**Arabidopsis thaliana LHB1B1 Chlorophyll a-b binding protein, chloroplastic**

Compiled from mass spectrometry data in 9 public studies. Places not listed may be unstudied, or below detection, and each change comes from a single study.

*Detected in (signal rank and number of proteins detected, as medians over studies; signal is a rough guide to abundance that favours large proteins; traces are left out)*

seed: rank 960 of 1400 (1 study)

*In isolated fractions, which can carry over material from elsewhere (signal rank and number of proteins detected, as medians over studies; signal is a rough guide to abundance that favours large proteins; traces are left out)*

shoot, thylakoids: rank 3 of 2600 (1 study)
leaf, chloroplasts: rank 6 of 1400 (1 study)
leaf, thylakoid membranes: rank 52 of 1100 (2 studies, 37 to 68)

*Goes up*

seeds of Arabidopsis thaliana Col-0 | 72 h vs 48 h after imbibition | 3x (n=3)

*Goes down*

rosette leaves of hydroponically grown Arabidopsis thaliana Col-0 plants | iron deficiency vs control | 1.7x (n=4)
rosette leaves of hydroponically grown Arabidopsis thaliana Col-0 plants | simultaneous copper and iron deficiency vs control | 1.8x (n=4)
rof1 rof2 double mutant Arabidopsis thaliana seedlings vs wild-type Arabidopsis thaliana seedlings | rof1 rof2 double mutant vs wild type, both at 22 °C | 2x (n=3)
6-day-old Arabidopsis thaliana Col-0 seedlings | lincomycin vs untreated, in Col-0 | 44x (n=3)
6-day-old Arabidopsis thaliana gun1-102 mutant seedlings | lincomycin vs untreated, in gun1-102 mutant | 22x (n=3)
whole Arabidopsis thaliana plants | var1-1 mutant vs wild type, under cold stress at 12 °C | 52x (n=3)